# Sus scrofa INTS5 Integrator complex subunit 5

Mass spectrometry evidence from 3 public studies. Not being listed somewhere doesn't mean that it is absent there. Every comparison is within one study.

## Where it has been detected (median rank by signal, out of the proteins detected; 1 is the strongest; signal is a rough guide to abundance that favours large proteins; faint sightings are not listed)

  granulosa cells; rank 1900 of 3100 (1 study)
  lung; rank 4300 of 6100 (1 study)
  pancreatic ductal organoids; rank 5000 of 8300 (1 study)